Retinal proteome of rd10 (Pde6b mutant) versus wild-type mice after a shift from darkness to cyclic light

rd10 mice carry a point mutation in Pde6b, the beta subunit of the rod cGMP phosphodiesterase. The mutation raises cGMP and calcium in rods and drives rapid, light-accelerated rod death, as in recessive retinitis pigmentosa. rd10 and wild-type C57BL/6J mice were raised in darkness until postnatal day 28 and then kept in a standard light/dark cycle for nine days before their whole retinas were collected.

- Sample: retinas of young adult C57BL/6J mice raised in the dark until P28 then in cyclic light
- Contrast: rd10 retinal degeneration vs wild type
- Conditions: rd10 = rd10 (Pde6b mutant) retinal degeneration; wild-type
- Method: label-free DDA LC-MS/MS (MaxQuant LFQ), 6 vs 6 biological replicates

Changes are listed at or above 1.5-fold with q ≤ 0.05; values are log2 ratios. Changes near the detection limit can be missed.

Of 1569 proteins tested, 139 were higher and 130 lower in “rd10” than in “wild-type”.

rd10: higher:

| gene | accession | name | log2 ratio |
| --- | --- | --- | --- |
| Flna | Q8BTM8 | Filamin-A | +4.1 |
| Hspg2 | Q05793 | Basement membrane-specific heparan sulfate proteoglycan core protein | +4.0 |
| Gfap | P03995 | Glial fibrillary acidic protein | +2.8 |
| Ezr | P26040 | Ezrin | +2.7 |
| Tln1 | P26039 | Talin-1 | +2.7 |
| Anxa2 | P07356 | Annexin A2 | +2.5 |
| Nid1 | P10493 | Nidogen-1 | +2.4 |
| Gpnmb | Q99P91 | Transmembrane glycoprotein NMB | +2.3 |
| Lgals1 | P16045 | Galectin-1 | +2.0 |
| Akap12 | Q9WTQ5 | A-kinase anchor protein 12 | +1.8 |
| Clu | Q06890 | Clusterin | +1.7 |
| Gsn | P13020 | Gelsolin | +1.7 |
| Fbn1 | Q61554 | Fibrillin-1 | +1.6 |
| Ahnak | E9Q616 | AHNAK nucleoprotein | +1.5 |
| Anxa1 | P10107 | Annexin A1 | +1.5 |
| Lamc1 | P02468 | Laminin subunit gamma-1 | +1.5 |
| Ahnak2 | F7DBB3 |  | +1.4 |
| Ass1 | P16460 | Argininosuccinate synthase | +1.4 |
| Aldh1l1 | Q8R0Y6 | Cytosolic 10-formyltetrahydrofolate dehydrogenase | +1.4 |
| Lrp1 | Q91ZX7 | Prolow-density lipoprotein receptor-related protein 1 | +1.4 |
| Bsn | O88737 | Protein bassoon | +1.3 |
| Rps15 | P62843 | Small ribosomal subunit protein uS19 | +1.3 |
| Apoe | P08226 | Apolipoprotein E | +1.3 |
| Crym | O54983 | Ketimine reductase mu-crystallin | +1.3 |
| Msn | P26041 | Moesin | +1.2 |
| Psme1 | P97371 | Proteasome activator complex subunit 1 | +1.2 |
| Lamp2 | P17047 | Lysosome-associated membrane glycoprotein 2 | +1.2 |
| Gstm1 | P10649 | Glutathione S-transferase Mu 1 | +1.2 |
| S100a13 | P97352 | Protein S100-A13 | +1.1 |
| Calu | O35887 | Calumenin | +1.1 |
| Ctsd | P18242 | Cathepsin D | +1.1 |
| Rbp1 | Q00915 | Retinol-binding protein 1 | +1.1 |
| Serpinh1 | P19324 | Serpin H1 | +1.1 |
| Pvalb | P32848 | Parvalbumin alpha | +1.1 |
| Gsto1 | O09131 | Glutathione S-transferase omega-1 | +1.1 |
| Anxa5 | P48036 | Annexin A5 | +1.1 |
| Mgll | O35678 | Monoglyceride lipase | +1.1 |
| Hint1 | P70349 | Adenosine 5'-monophosphoramidase HINT1 | +1.1 |
| Ctsb | P10605 | Cathepsin B | +1.0 |
| Myh9 | Q8VDD5 | Myosin-9 | +1.0 |
| Vim | P20152 | Vimentin | +1.0 |
| Prdx6 | O08709 | Peroxiredoxin-6 | +1.0 |
| Ftl1 | P29391 | Ferritin light chain 1 | +1.0 |
| Aldh2 | P47738 | Aldehyde dehydrogenase, mitochondrial | +1.0 |
| Vcl | Q64727 | Vinculin | +1.0 |
| Dclk1 | Q9JLM8 | Serine/threonine-protein kinase DCLK1 | +1.0 |
| Serpina3k | P07759 | Serine protease inhibitor A3K | +1.0 |
| Paics | Q9DCL9 | Bifunctional phosphoribosylaminoimidazole carboxylase/phosphoribosylaminoimidazole succinocarboxamide synthetase | +0.9 |
| Serpina1a/Serpina1c | P07758 | Alpha-1-antitrypsin 1-1 | +0.9 |
| Tpm3 | P21107 | Tropomyosin alpha-3 chain | +0.9 |
| Septin2 | P42208 | Septin-2 | +0.9 |
| Mtch1 | Q791T5 | Mitochondrial carrier homolog 1 | +0.9 |
| Tpp1 | O89023 | Tripeptidyl-peptidase 1 | +0.9 |
| Snd1 | Q78PY7 | Staphylococcal nuclease domain-containing protein 1 | +0.9 |
| Psap | Q61207 | Prosaposin | +0.9 |
| Cpne6 | Q9Z140 | Copine-6 | +0.9 |
| Tf | Q921I1 | Serotransferrin | +0.9 |
| Anxa6 | P14824 | Annexin A6 | +0.9 |
| Cdc42 | P60766 | Cell division control protein 42 homolog | +0.9 |
| Obp1b | A2AEP0 | Odorant-binding protein 1b | +0.9 |
| Tpm4 | Q6IRU2 | Tropomyosin alpha-4 chain | +0.9 |
| Efhd2 | Q9D8Y0 | EF-hand domain-containing protein D2 | +0.8 |
| Apoa1 | Q00623 | Apolipoprotein A-I | +0.8 |
| Cnn3 | Q9DAW9 | Calponin-3 | +0.8 |
| Aldh1a1 | P24549 | Aldehyde dehydrogenase 1A1 | +0.8 |
| Crip2 | Q9DCT8 | Cysteine-rich protein 2 | +0.8 |
| M6pr | P24668 | Cation-dependent mannose-6-phosphate receptor | +0.8 |
| Cd9 | P40240 | CD9 antigen | +0.8 |
| Anxa7 | Q07076 | Annexin A7 | +0.8 |
| Vat1 | Q62465 | Synaptic vesicle membrane protein VAT-1 homolog | +0.8 |
| Cnbp | P53996 | CCHC-type zinc finger nucleic acid binding protein | +0.8 |
| Dpp6 | Q9Z218 | A-type potassium channel modulatory protein DPP6 | +0.8 |
| Ptgds | O09114 | Prostaglandin-H2 D-isomerase | +0.7 |
| Cartpt | P56388 | Cocaine- and amphetamine-regulated transcript protein | +0.7 |
| Cfl2 | P45591 | Cofilin-2 | +0.7 |
| Lamp1 | P11438 | Lysosome-associated membrane glycoprotein 1 | +0.7 |
| Asah1 | Q9WV54 | Acid ceramidase | +0.7 |
| Dnajb11 | Q99KV1 | DnaJ homolog subfamily B member 11 | +0.7 |
| Lmna | P48678 | Prelamin-A/C | +0.7 |
| Cttn | Q60598 | Src substrate cortactin | +0.7 |
| Atic | Q9CWJ9 | Bifunctional purine biosynthesis protein ATIC | +0.7 |
| Abhd14b | Q8VCR7 | Putative protein-lysine deacylase ABHD14B | +0.7 |
| Myl6 | Q60605 | Myosin light polypeptide 6 | +0.7 |
| Acaa2 | Q8BWT1 | 3-ketoacyl-CoA thiolase, mitochondrial | +0.7 |
| Pdcd6 | P12815 | Programmed cell death protein 6 | +0.7 |
| Nherf1 | P70441 | Na(+)/H(+) exchange regulatory cofactor NHE-RF1 | +0.7 |
| Tpt1 | P63028 | Translationally-controlled tumor protein | +0.7 |
| Gucy1a1 | Q9ERL9 | Guanylate cyclase soluble subunit alpha-1 | +0.7 |
| Atp1a2 | Q6PIE5 | Sodium/potassium-transporting ATPase subunit alpha-2 | +0.7 |
| Gsta4 | P24472 | Glutathione S-transferase A4 | +0.7 |
| Rplp1 | P47955 | Large ribosomal subunit protein P1 | +0.7 |
| Nol3 | Q9D1X0 | Nucleolar protein 3 | +0.7 |
| Agrn | A2ASQ1 | Agrin | +0.7 |
| Myl12b/Myl9 | Q3THE2 | Myosin regulatory light chain 12B | +0.7 |
| Pdia6 | Q922R8 | Protein disulfide-isomerase A6 | +0.7 |
| Arhgdia | Q99PT1 | Rho GDP-dissociation inhibitor 1 | +0.7 |
| Cdh2 | P15116 | Cadherin-2 | +0.7 |
| Actn1 | Q7TPR4 | Alpha-actinin-1 | +0.6 |
| Tagln2 | Q9WVA4 | Transgelin-2 | +0.6 |
| Capn2 | O08529 | Calpain-2 catalytic subunit | +0.6 |
| Rcn2 | Q8BP92 | Reticulocalbin-2 | +0.6 |
| Stk26/Stk25/Stk24 | Q99JT2 | Serine/threonine-protein kinase 26 | +0.6 |
| Dbnl | Q62418 | Drebrin-like protein | +0.6 |
| Ctnna1 | P26231 | Catenin alpha-1 | +0.6 |
| Tmsb4x | P20065 | Thymosin beta-4 | +0.6 |
| Ttr | P07309 | Transthyretin | +0.6 |
| Hmgcl | P38060 | Hydroxymethylglutaryl-CoA lyase, mitochondrial | +0.6 |
| Actg1 | P63260 | Actin, cytoplasmic 2 | +0.6 |
| Cyb5r3 | Q9DCN2 | NADH-cytochrome b5 reductase 3 | +0.6 |
| Sntb1 | Q99L88 | Beta-1-syntrophin | +0.6 |
| Cp | G3X9T8 | Ceruloplasmin | +0.6 |
| Cadm3 | Q99N28 | Cell adhesion molecule 3 | +0.6 |
| Tppp3 | Q9CRB6 | Tubulin polymerization-promoting protein family member 3 | +0.6 |
| Tpd52l2 | Q3TUJ9 | Tumor protein D52-like 2 | +0.6 |
| Ckap4 | Q8BMK4 | Cytoskeleton-associated protein 4 | +0.6 |
| Adss1 | P28650 | Adenylosuccinate synthetase isozyme 1 | +0.6 |
| Cacna2d2 | Q6PHS9 | Voltage-dependent calcium channel subunit alpha-2/delta-2 | +0.6 |
| Akr1b10 | D3Z494 | aldose reductase | +0.6 |
| Cplx2 | P84086 | Complexin-2 | +0.6 |
| Ncald | Q91X97 | Neurocalcin-delta | +0.6 |
| Rcn1 | Q05186 | Reticulocalbin-1 | +0.6 |
| Gnb2 | P62880 | Guanine nucleotide-binding protein G(I)/G(S)/G(T) subunit beta-2 | +0.6 |

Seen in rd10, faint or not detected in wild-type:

| gene name | protein id | name | replicates detected |
| --- | --- | --- | --- |
| S100a6 | P14069 | Protein S100-A6 | 6/6 |
| Cd44 | P15379 | CD44 antigen | 6/6 |
| Mt2 | P02798 | Metallothionein-2 | 5/6 |
| Dhrs1 | Q99L04 | Dehydrogenase/reductase SDR family member 1 | 5/6 |
| Vwa5a | Q99KC8 | von Willebrand factor A domain-containing protein 5A | 5/6 |
| Mvp | Q9EQK5 | Major vault protein | 6/6 |
| A2m | Q6GQT1 | Alpha-2-macroglobulin-P | 6/6 |
| Marcksl1 | P28667 | MARCKS-related protein | 5/6 |
| Phgdh | Q61753 | D-3-phosphoglycerate dehydrogenase | 5/6 |
| Tgm2 | P21981 | Protein-glutamine gamma-glutamyltransferase 2 | 5/6 |
| Ephx1 | Q9D379 | Epoxide hydrolase 1 | 5/6 |
| Rrbp1 | Q99PL5 | Ribosome-binding protein 1 | 6/6 |
| Col18a1 | P39061 | Collagen alpha-1(XVIII) chain | 5/6 |
| Plec | Q9QXS1 | Plectin | 6/6 |
| Cdh13 | Q9WTR5 | Cadherin-13 | 5/6 |
| Arvcf | P98203 | Splicing regulator ARVCF | 5/6 |
| Stx7 | O70439 | Syntaxin-7 | 5/6 |

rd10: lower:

| gene name | accession | protein | log2 ratio |
| --- | --- | --- | --- |
| Grk1 | Q9WVL4 | Rhodopsin kinase GRK1 | -5.8 |
| Rbp3 | P49194 | Retinol-binding protein 3 | -5.8 |
| Rho | P15409 | Rhodopsin | -4.8 |
| Gngt1 | Q61012 | Guanine nucleotide-binding protein G(T) subunit gamma-T1 | -4.4 |
| Rdh12 | Q8BYK4 | Retinol dehydrogenase 12 | -4.1 |
| Pdc | Q9QW08 | Phosducin | -3.9 |
| Gnat1 | P20612 | Guanine nucleotide-binding protein G(t) subunit alpha-1 | -3.9 |
| Rcvrn | P34057 | Recoverin | -3.3 |
| Hk2 | O08528 | Hexokinase-2 | -3.2 |
| Hspa1a/Hspa1b | Q61696 | Heat shock 70 kDa protein 1A | -3.1 |
| Agpat3 | Q9D517 | 1-acyl-sn-glycerol-3-phosphate acyltransferase gamma | -2.6 |
| Arrb1 | Q8BWG8 | Beta-arrestin-1 | -2.3 |
| Impdh1 | P50096 | Inosine-5'-monophosphate dehydrogenase 1 | -2.3 |
| Gnb1 | P62874 | Guanine nucleotide-binding protein G(I)/G(S)/G(T) subunit beta-1 | -2.2 |
| H1-2 | P15864 | Histone H1.2 | -2.2 |
| Hmgb2 | P30681 | High mobility group protein B2 | -2.1 |
| Crocc | Q8CJ40 | Rootletin | -2.1 |
| Sag | P20443 | S-arrestin | -2.1 |
| Gpx4 | O70325 | Phospholipid hydroperoxide glutathione peroxidase GPX4 | -2.1 |
| H1-3 | P43277 | Histone H1.3 | -2.0 |
| Cplx4 | Q80WM3 | Complexin-4 | -1.9 |
| Unc119 | Q9Z2R6 | Protein unc-119 homolog A | -1.9 |
| Top2b | Q64511 | DNA topoisomerase 2-beta | -1.9 |
| H1-5 | P43276 | Histone H1.5 | -1.9 |
| H1-1 | P43275 | Histone H1.1 | -1.9 |
| Arl3 | Q9WUL7 | ADP-ribosylation factor-like protein 3 | -1.8 |
| H1-4 | P43274 | Histone H1.4 | -1.7 |
| H2az2/H2az1 | Q3THW5 | Histone H2A.V | -1.6 |
| Stx3 | Q64704 | Syntaxin-3 | -1.6 |
| Gnb5 | P62881 | Guanine nucleotide-binding protein subunit beta-5 | -1.5 |
| Pacsin2 | Q9WVE8 | Protein kinase C and casein kinase substrate in neurons protein 2 | -1.5 |
| Smim40 | A0A2I3BQC3 | Small integral membrane protein 40 | -1.4 |
| Arl6 | O88848 | ADP-ribosylation factor-like protein 6 | -1.4 |
| Dlg4 | Q62108 | Disks large homolog 4 | -1.4 |
| Rs1 | Q9Z1L4 | Retinoschisin | -1.3 |
| Dek | Q7TNV0 | Protein DEK | -1.2 |
| Rhot1 | Q8BG51 | Mitochondrial Rho GTPase 1 | -1.2 |
| Cryga | P04345 | Gamma-crystallin A | -1.2 |
| Cadm2 | Q8BLQ9 | Cell adhesion molecule 2 | -1.2 |
| Ldha | P06151 | L-lactate dehydrogenase A chain | -1.1 |
| Smc1a | Q9CU62 | Structural maintenance of chromosomes protein 1A | -1.1 |
| Anp32e | P97822 | Acidic leucine-rich nuclear phosphoprotein 32 family member E | -1.0 |
| Dpysl3 | E9PWE8 | Dihydropyrimidinase-like 3 | -1.0 |
| Gngt2 | Q61017 | Guanine nucleotide-binding protein G(I)/G(S)/G(O) subunit gamma-T2 | -1.0 |
| Asrgl1 | Q8C0M9 | Isoaspartyl peptidase/L-asparaginase | -1.0 |
| Top1 | Q04750 | DNA topoisomerase 1 | -1.0 |
| Acsl1 | P41216 | Long-chain-fatty-acid--CoA ligase 1 | -1.0 |
| H3c2/H3c1 | P84228 | Histone H3.2 | -1.0 |
| Cul5 | Q9D5V5 | Cullin-5 | -1.0 |
| Selenbp1/Selenbp2 | P17563 | Methanethiol oxidase | -1.0 |
| Lmnb1 | P14733 | Lamin-B1 | -1.0 |
| Alyref/Alyref2 | O08583 | THO complex subunit 4 | -1.0 |
| Pin4 | Q9CWW6 | Peptidyl-prolyl cis-trans isomerase NIMA-interacting 4 | -0.9 |
| Epb41 | P48193 | Protein 4.1 | -0.9 |
| Epb41l2 | O70318 | Band 4.1-like protein 2 | -0.9 |
| H2ax | P27661 | Histone H2AX | -0.9 |
| H4c1 | P62806 | Histone H4 | -0.9 |
| Ckmt1 | P30275 | Creatine kinase U-type, mitochondrial | -0.9 |
| Hmgb3 | O54879 | High mobility group protein B3 | -0.9 |
| Impdh2 | P24547 | Inosine-5'-monophosphate dehydrogenase 2 | -0.9 |
| Pfkp | Q9WUA3 | ATP-dependent 6-phosphofructokinase, platelet type | -0.9 |
| H1-0 | P10922 | Histone H1.0 | -0.9 |
| Pitpnm1 | O35954 | Membrane-associated phosphatidylinositol transfer protein 1 | -0.9 |
| Gtf2f2 | Q8R0A0 | General transcription factor IIF subunit 2 | -0.8 |
| Pkm | P52480 | Pyruvate kinase PKM | -0.8 |
| Fam169a | Q5XG69 | Soluble lamin-associated protein of 75 kDa | -0.8 |
| Eif4a3 | Q91VC3 | Eukaryotic initiation factor 4A-III | -0.8 |
| Prkar2a | P12367 | cAMP-dependent protein kinase type II-alpha regulatory subunit | -0.8 |
| H2bc4/H2bc18/H2bc9/… | Q6ZWY9 | Histone H2B type 1-C/E/G | -0.8 |
| Ddah2 | Q99LD8 | Putative hydrolase DDAH2 | -0.8 |
| RO60 | O08848 | RNA-binding protein Ro60 | -0.8 |
| Mapre3 | Q6PER3 | Microtubule-associated protein RP/EB family member 3 | -0.8 |
| Chtop | Q9CY57 | Chromatin target of PRMT1 protein | -0.8 |
| Acsl6 | Q91WC3 | Long-chain-fatty-acid--CoA ligase 6 | -0.8 |
| Msi1 | Q61474 | RNA-binding protein Musashi homolog 1 | -0.8 |
| Hsp90aa1 | P07901 | Heat shock protein HSP 90-alpha | -0.8 |
| Cbx1 | P83917 | Chromobox protein homolog 1 | -0.8 |
| Map1b | P14873 | Microtubule-associated protein 1B | -0.8 |
| Pfkl | P12382 | ATP-dependent 6-phosphofructokinase, liver type | -0.8 |
| Nop58 | Q6DFW4 | Nucleolar protein 58 | -0.8 |
| Cadm1 | Q8R5M8 | Cell adhesion molecule 1 | -0.8 |
| Apeh | Q8R146 | Acylamino-acid-releasing enzyme | -0.8 |
| Ybx1 | P62960 | Y-box-binding protein 1 | -0.7 |
| Slc16a1 | P53986 | Monocarboxylate transporter 1 | -0.7 |
| Hspa4l | P48722 | Heat shock 70 kDa protein 4L | -0.7 |
| Dync1i2 | O88487 | Cytoplasmic dynein 1 intermediate chain 2 | -0.7 |
| Opn1sw | P51491 | Short-wave-sensitive opsin 1 | -0.7 |
| Api5 | O35841 | Apoptosis inhibitor 5 | -0.7 |
| Slc17a7 | Q3TXX4 | Vesicular glutamate transporter 1 | -0.7 |
| Sv2b | Q8BG39 | Synaptic vesicle glycoprotein 2B | -0.7 |
| Hmgb1 | P63158 | High mobility group protein B1 | -0.7 |
| Guk1 | Q64520 | Guanylate kinase | -0.7 |
| Sarnp | Q9D1J3 | SAP domain-containing ribonucleoprotein | -0.7 |
| Dync1li1 | Q8R1Q8 | Cytoplasmic dynein 1 light intermediate chain 1 | -0.7 |
| Me1 | P06801 | NADP-dependent malic enzyme | -0.7 |
| Smndc1 | Q8BGT7 | Survival of motor neuron-related-splicing factor 30 | -0.7 |
| Hmga1 | P17095 | High mobility group protein HMG-I/HMG-Y | -0.7 |
| Hnrnpf | Q9Z2X1 | Heterogeneous nuclear ribonucleoprotein F | -0.7 |
| Akr1e2 | Q9DCT1 | 1,5-anhydro-D-fructose reductase | -0.7 |
| Lgalsl | Q8VED9 | Galectin-related protein | -0.7 |
| Slc1a2 | P43006 | Excitatory amino acid transporter 2 | -0.7 |
| Ndrg3 | Q9QYF9 | Protein NDRG3 | -0.7 |
| Ik | Q9Z1M8 | Protein Red | -0.7 |
| Raly | Q64012 | RNA-binding protein Raly | -0.7 |
| Taldo1 | Q93092 | Transaldolase | -0.6 |
| Tcea1 | P10711 | Transcription elongation factor A protein 1 | -0.6 |
| Smarca5 | Q91ZW3 | SWI/SNF-related matrix-associated actin-dependent regulator of chromatin subfamily A member 5 | -0.6 |
| Nop56 | Q9D6Z1 | Nucleolar protein 56 | -0.6 |
| Ahcyl1 | Q80SW1 | S-adenosylhomocysteine hydrolase-like protein 1 | -0.6 |
| Ahcy | P50247 | Adenosylhomocysteinase | -0.6 |
| Vezf1 | Q5SXC4 | Vascular endothelial zinc finger 1 | -0.6 |
| Hnrnph3 | D3Z3N4 | Heterogeneous nuclear ribonucleoprotein H3 | -0.6 |
| Ppa1 | Q9D819 | Inorganic pyrophosphatase | -0.6 |
| Ctbp2 | P56546 | C-terminal-binding protein 2 | -0.6 |
| Pcbp2 | Q61990 | Poly(rC)-binding protein 2 | -0.6 |
| Impa1 | O55023 | Inositol monophosphatase 1 | -0.6 |

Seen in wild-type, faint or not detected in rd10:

| symbol | accession | protein name | replicates detected |
| --- | --- | --- | --- |
| Pde6a | P27664 | Rod cGMP-specific 3',5'-cyclic phosphodiesterase subunit alpha | 6/6 |
| Gucy2e | P52785 | Retinal guanylyl cyclase 1 | 6/6 |
| H1f10 | Q80ZM5 | H1 histone family, member X | 5/6 |
| Pde6b | P23440 | Rod cGMP-specific 3',5'-cyclic phosphodiesterase subunit beta | 6/6 |
| Dynll1 | P63168 | Dynein light chain 1, cytoplasmic | 5/6 |
| Cngb1 | E1AZ71 | Cyclic nucleotide-gated channel beta-1 | 6/6 |
| Rgs9bp | Q148R9 | Regulator of G-protein signaling 9-binding protein | 6/6 |
| Cnga1 | P29974 | Cyclic nucleotide-gated channel alpha-1 | 6/6 |
| Faim | Q9WUD8 | Fas apoptotic inhibitory molecule 1 | 6/6 |
| Prom1 | O54990 | Prominin-1 | 6/6 |
| Rgs9 | O54828 | Regulator of G-protein signaling 9 | 6/6 |
| Ybx3 | Q9JKB3 | Y-box-binding protein 3 | 6/6 |
| Reep6 | Q9JM62 | Receptor expression-enhancing protein 6 | 6/6 |
| Abca4 | O35600 | Retinal-specific phospholipid-transporting ATPase ABCA4 | 6/6 |

Rod outer segment and phototransduction proteins fall sharply or are not detected in rd10 retinas, including rhodopsin, GRK1, transducin, the PDE6 subunits and the CNG channel. This reflects loss of rods, so bulk retina measurements also inflate the relative share of surviving inner-retina and glial proteins. GFAP, clusterin, GPNMB, CD44, transglutaminase 2 and basement-membrane proteins rise, consistent with reactive gliosis; alpha-2-macroglobulin may partly reflect blood in the tissue.